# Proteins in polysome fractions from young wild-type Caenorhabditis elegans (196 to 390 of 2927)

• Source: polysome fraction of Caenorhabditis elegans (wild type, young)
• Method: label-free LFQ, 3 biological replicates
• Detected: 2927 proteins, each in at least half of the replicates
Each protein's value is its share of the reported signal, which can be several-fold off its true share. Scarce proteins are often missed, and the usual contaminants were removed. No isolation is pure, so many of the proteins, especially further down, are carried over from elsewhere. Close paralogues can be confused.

• inf-1 Eukaryotic initiation factor 4A [780 ppm]
• cyn-7 Peptidyl-prolyl cis-trans isomerase 7 [780 ppm]
• cgh-1 ATP-dependent RNA helicase cgh-1 [760 ppm]
• acs-4 long-chain-fatty-acid--CoA ligase [760 ppm]
• ech-1.2 Trifunctional enzyme subunit alpha, mitochondrial [750 ppm]
• enpl-1 Endoplasmin homolog [740 ppm]
• prdx-2 Peroxiredoxin prdx-2 [740 ppm]
• ketn-1 Kettin homolog [740 ppm]
• unc-87 Protein unc-87 [730 ppm]
• cox-6A Cytochrome c oxidase subunit 6A, mitochondrial [730 ppm]
• dkc-1 Putative H/ACA ribonucleoprotein complex subunit 4 [730 ppm]
• ears-1 glutamate--tRNA ligase [720 ppm]
• hsp-4 Endoplasmic reticulum chaperone BiP homolog [720 ppm]
• fau-1 Ubiquitin-like domain-containing protein [720 ppm]
• lpd-5 NADH dehydrogenase [ubiquinone] iron-sulfur protein 4, mitochondrial [720 ppm]
• hsp-6 Heat shock protein hsp-6 [710 ppm]
• mdh-1 Malate dehydrogenase, cytoplasmic [710 ppm]
• iff-1 Eukaryotic translation initiation factor 5A-1 [710 ppm]
• pud-1.2 Up-regulated in Daf-2 domain-containing protein [710 ppm]
• spc-1 Spectrin alpha chain [700 ppm]
• acer-1 Acetyl-CoA hydrolase [700 ppm]
• cpl-1 Cathepsin L-like [700 ppm]
• lfi-1 Rootletin-like coiled-coil domain-containing protein [700 ppm]
• ndub-8 NADH dehydrogenase [ubiquinone] 1 beta subcomplex subunit 8, mitochondrial [700 ppm]
• his-3 Histone H2A [690 ppm]
• rpl-38 Large ribosomal subunit protein eL38 [670 ppm]
• ndub-11 NADH dehydrogenase [ubiquinone] 1 beta subcomplex subunit 11, mitochondrial [670 ppm]
• far-1 Fatty-acid and retinol-binding protein 1 [670 ppm]
• cox-4 Cytochrome c oxidase subunit 4 [670 ppm]
• CELE_Y18D10A.11 Dynein regulatory complex subunit 4 [670 ppm]
• egl-45 Eukaryotic translation initiation factor 3 subunit A [640 ppm]
• idha-1 Probable isocitrate dehydrogenase [NAD] subunit alpha, mitochondrial [640 ppm]
• nduf-9 NADH dehydrogenase [ubiquinone] 1 alpha subcomplex subunit 9, mitochondrial [630 ppm]
• dim-1 Disorganized muscle protein 1 [630 ppm]
• mtch-1 Mitochondrial carrier [620 ppm]
• vha-8 V-type proton ATPase subunit E [620 ppm]
• vit-3 Vitellogenin-3 [620 ppm]
• tufm-1 Elongation factor Tu, mitochondrial [610 ppm]
• hpo-18 ATP synthase subunit epsilon, mitochondrial [610 ppm]
• CELE_T27E9.2 Cytochrome b-c1 complex subunit 6 [610 ppm]
• ttn-1 Titin homolog [610 ppm]
• ril-1 RNAi-Induced Longevity [610 ppm]
• tct-1 Translationally-controlled tumor protein homolog [610 ppm]
• lec-6 Galectin [610 ppm]
• snu-13 Small nuclear ribonucleoprotein associated homolog 13 [610 ppm]
• alh-1 Aldehyde dehydrogenase domain-containing protein [600 ppm]
• AC3.5 Aminopeptidase-like protein AC3.5 [600 ppm]
• ndub-6 NADH dehydrogenase [ubiquinone] 1 beta subcomplex subunit 6 [600 ppm]
• ndua-7 NADH dehydrogenase [ubiquinone] 1 alpha subcomplex subunit 7 [600 ppm]
• fasn-1 Fatty acid synthase [590 ppm]
• nra-4 Nicotinic receptor-associated protein 4 [580 ppm]
• lec-5 Galectin [580 ppm]
• hrpr-1 RRM domain-containing protein [570 ppm]
• dbt-1 Lipoamide acyltransferase component of branched-chain alpha-keto acid dehydrogenase complex, mitochondrial [570 ppm]
• rab-1 RAB family [570 ppm]
• nduf-5 NADH dehydrogenase [ubiquinone] iron-sulfur protein 5 [560 ppm]
• mel-32 Serine hydroxymethyltransferase [550 ppm]
• C28H8.3 Uncharacterized helicase C28H8.3 [550 ppm]
• vpr-1 Major sperm protein [550 ppm]
• sqd-1 RRM domain-containing protein [540 ppm]
• ctsa-2 Carboxypeptidase [540 ppm]
• dhs-28 SCP2 domain-containing protein [540 ppm]
• ola-1 Obg-like ATPase 1 [540 ppm]
• pgl-1 Guanyl-specific ribonuclease pgl-1 [540 ppm]
• daf-22 Non-specific lipid-transfer protein-like 2 [540 ppm]
• nuo-6 NADH dehydrogenase [ubiquinone] 1 beta subcomplex subunit 4 [530 ppm]
• ndk-1 Nucleoside diphosphate kinase [530 ppm]
• cey-4 CSD domain-containing protein [530 ppm]
• CELE_R07E4.3 Cytochrome b-c1 complex subunit 8 [530 ppm]
• larp-1 La-related protein 1 [530 ppm]
• F54A3.5 MICOS complex subunit Mic10 [520 ppm]
• cct-8 T-complex protein 1 subunit theta [520 ppm]
• chch-3 MICOS complex subunit MIC19 [520 ppm]
• sdha-2 Succinate dehydrogenase [ubiquinone] flavoprotein subunit, mitochondrial [520 ppm]
• pcca-1 Propionyl-CoA carboxylase alpha chain, mitochondrial [520 ppm]
• dlat-1 Dihydrolipoyllysine-residue acetyltransferase component of pyruvate dehydrogenase complex, mitochondrial [520 ppm]
• moma-1 MICOS complex subunit MIC27 [510 ppm]
• gas-1 Probable NADH dehydrogenase [ubiquinone] iron-sulfur protein 2, mitochondrial [510 ppm]
• lec-4 Galectin [500 ppm]
• nuo-2 NADH dehydrogenase [ubiquinone] iron-sulfur protein 3, mitochondrial [500 ppm]
• immt-2 MICOS complex subunit MIC60-2 [490 ppm]
• nap-1 Nucleosome assembly protein 1-like 1 [490 ppm]
• gcn-1 TOG domain-containing protein [490 ppm]
• CELE_F32A11.1 Mitochondrial import inner membrane translocase subunit Tim21 [490 ppm]
• gpd-1/gpd-4 Glyceraldehyde-3-phosphate dehydrogenase 1 [480 ppm]
• cytb-5.2 Cytochrome b5 heme-binding domain-containing protein [480 ppm]
• rps-27A Ubiquitin-like protein 1-ribosomal protein eS31 fusion protein [480 ppm]
• cct-1 T-complex protein 1 subunit alpha [480 ppm]
• ucr-2.3 Peptidase M16 N-terminal domain-containing protein [480 ppm]
• spg-7 AFG3-like protein spg-7 [480 ppm]
• cdc-48.2 Transitional endoplasmic reticulum ATPase homolog 2 [480 ppm]
• cey-3 CSD domain-containing protein [470 ppm]
• ech-6 Probable enoyl-CoA hydratase, mitochondrial [470 ppm]
• ile-1 ERGIC-53-like protein [470 ppm]
• aldo-1 Fructose-bisphosphate aldolase 1 [470 ppm]
• kars-1 Lysine--tRNA ligase [460 ppm]
• F27D4.1 Probable electron transfer flavoprotein subunit alpha, mitochondrial [460 ppm]
• nucl-1 Nucleolin homolog 1 [450 ppm]
• col-92 Nematode cuticle collagen N-terminal domain-containing protein [450 ppm]
• pck-1 Phosphoenolpyruvate carboxykinase [GTP] [450 ppm]
• qars-1 Probable glutamine--tRNA ligase [450 ppm]
• abcf-2 ABC transporter domain-containing protein [450 ppm]
• nduf-7 Probable NADH dehydrogenase [ubiquinone] iron-sulfur protein 7, mitochondrial [450 ppm]
• etfb-1 Electron transfer flavoprotein subunit beta [450 ppm]
• ads-1 Alkyldihydroxyacetonephosphate synthase [450 ppm]
• cnx-1 Calnexin [450 ppm]
• mars-1 Methionine--tRNA ligase, cytoplasmic [440 ppm]
• C16A3.5 NADH dehydrogenase [ubiquinone] 1 beta subcomplex subunit 9 [440 ppm]
• acs-5 Long-chain-fatty-acid--CoA ligase [440 ppm]
• hadb-1 Probable 3-ketoacyl-CoA thiolase [440 ppm]
• pyk-1 Pyruvate kinase [430 ppm]
• alh-4 Aldehyde dehydrogenase [430 ppm]
• cchl-1 Probable holocytochrome-c-type synthase [430 ppm]
• cct-4 T-complex protein 1 subunit delta [430 ppm]
• cox-6b Cytochrome oxidase c subunit VIb [430 ppm]
• glp-4 Valine--tRNA ligase [430 ppm]
• ogdh-1 2-oxoglutarate dehydrogenase, mitochondrial [420 ppm]
• pgk-1 Probable phosphoglycerate kinase [420 ppm]
• scpl-4 Mitochondrial import inner membrane translocase subunit TIM50 [410 ppm]
• gpdh-3 Probable glycerol-3-phosphate dehydrogenase, mitochondrial [410 ppm]
• nkb-3 Probable sodium/potassium-transporting ATPase subunit beta-3 [410 ppm]
• glh-1 ATP-dependent RNA helicase glh-1 [410 ppm]
• idh-1 Isocitrate dehydrogenase [410 ppm]
• Q86NC1 Alpha-1,4 glucan phosphorylase [410 ppm]
• mrpl-34 Large ribosomal subunit protein mL43 [410 ppm]
• ndua-13 NADH dehydrogenase [ubiquinone] 1 alpha subcomplex subunit 13 [410 ppm]
• acl-2 Putative 1-acyl-sn-glycerol-3-phosphate acyltransferase acl-2 [400 ppm]
• F37C4.5 Protein F37C4.5 [400 ppm]
• nsun-1 26S rRNA (cytosine-C(5))-methyltransferase nsun-1 [400 ppm]
• cct-3 T-complex protein 1 subunit gamma [390 ppm]
• tomm-40 Mitochondrial import receptor subunit TOM40 homolog [390 ppm]
• nkb-1 Sodium/potassium-transporting ATPase subunit beta-1 [390 ppm]
• nduc-2 NADH dehydrogenase [ubiquinone] 1 subunit C2 [390 ppm]
• Y92H12BR.3 Uncharacterized protein Y92H12BR.3 [390 ppm]
• ZC434.8 Probable arginine kinase ZC434.8 [390 ppm]
• idhg-1 Isocitrate dehydrogenase [390 ppm]
• gyg-1 Glycogenin-1 [390 ppm]
• tmed-4 GOLD domain-containing protein [380 ppm]
• gtbp-1 Ras GTPase-activating protein-binding protein gtbp-1 [380 ppm]
• mca-3 Calcium-transporting ATPase [380 ppm]
• ldp-1 Lipid droplet localized protein [380 ppm]
• rars-1 Probable arginine--tRNA ligase, cytoplasmic [380 ppm]
• vha-16 V-type proton ATPase subunit [380 ppm]
• myo-3 Myosin-3 [380 ppm]
• ndab-1 Acyl carrier protein [370 ppm]
• kat-1 Acetyl-CoA acetyltransferase homolog, mitochondrial [370 ppm]
• lmn-1 Lamin-1 [370 ppm]
• let-716 rRNA biogenesis protein RRP5 [370 ppm]
• nuo-1 NADH dehydrogenase [ubiquinone] flavoprotein 1, mitochondrial [370 ppm]
• sec-61.b Protein transport protein Sec61 subunit beta [370 ppm]
• CELE_R31.2 Ubiquitin-like domain-containing protein [370 ppm]
• mlc-5 Myosin-2 essential light chain [370 ppm]
• dpy-11 Thioredoxin-related transmembrane protein 1 [360 ppm]
• nuo-3 NADH dehydrogenase [ubiquinone] 1 alpha subcomplex subunit 6 [360 ppm]
• clu-1 Clustered mitochondria protein homolog [360 ppm]
• copa-1 Coatomer subunit alpha [360 ppm]
• ctl-2 Peroxisomal catalase 1 [350 ppm]
• ndab-2 Acyl carrier protein [350 ppm]
• acp-6 Histidine phosphatase family protein [350 ppm]
• ifg-1 MIF4G domain-containing protein [350 ppm]
• ndub-2 Probable NADH dehydrogenase [ubiquinone] 1 beta subcomplex subunit 2, mitochondrial [350 ppm]
• CELE_F36A2.7 Cytochrome c oxidase subunit 4 [350 ppm]
• myo-5 MYOsin heavy chain structural genes [350 ppm]
• csr-1 Piwi domain-containing protein [340 ppm]
• iars-1 Isoleucine--tRNA ligase, cytoplasmic [340 ppm]
• col-106 Nematode cuticle collagen N-terminal domain-containing protein [340 ppm]
• let-721 Electron transfer flavoprotein-ubiquinone oxidoreductase, mitochondrial [340 ppm]
• cct-6 T-complex protein 1 subunit zeta [340 ppm]
• 4D656 Endoplasmic reticulum transmembrane protein [340 ppm]
• lpd-9 LiPid Depleted [340 ppm]
• cox-5b COX5B-domain-containing protein [340 ppm]
• pmt-2 Phosphoethanolamine N-methyltransferase 2 [340 ppm]
• nst-1 Guanine nucleotide-binding protein-like 3 homolog [340 ppm]
• unc-70 Spectrin beta chain [330 ppm]
• K02F3.2 Probable calcium-binding mitochondrial carrier K02F3.2 [330 ppm]
• trap-2 Translocon-associated protein subunit beta [330 ppm]
• garr-1 Probable H/ACA ribonucleoprotein complex subunit 1-like protein [330 ppm]
• mrpl-12 Mitochondrial Ribosomal Protein, Large [330 ppm]
• ule-3 Uterine Lumin Expressed/locailized [330 ppm]
• dnj-12 DNaJ domain (Prokaryotic heat shock protein) [330 ppm]
• ifb-1 Intermediate filament protein ifb-1 [330 ppm]
• pdi-6 Protein disulfide-isomerase A6 homolog [330 ppm]
• ccdc-47 PAT complex subunit CCDC47 [330 ppm]
• ndua-12 Probable NADH dehydrogenase [ubiquinone] 1 alpha subcomplex subunit 12 [320 ppm]
• akap-1 KH domain-containing protein akap-1 [320 ppm]
• C35B1.5 Thioredoxin domain-containing protein [320 ppm]
• copb-2 Probable coatomer subunit beta' [320 ppm]
• fat-2 Delta(12) fatty acid desaturase fat-2 [320 ppm]
• suca-1 Succinate--CoA ligase [ADP-forming] subunit beta, mitochondrial [320 ppm]
• atln-1 GB1/RHD3-type G domain-containing protein [320 ppm]
• pud-2.1 Up-regulated in Daf-2 domain-containing protein [320 ppm]
• Y48A6B.3 Putative H/ACA ribonucleoprotein complex subunit 2-like protein [320 ppm]
• mlc-4 Myosin regulatory light chain [320 ppm]
• top-2 DNA topoisomerase 2 top-2 [320 ppm]
• gln-3 Glutamine synthetase [310 ppm]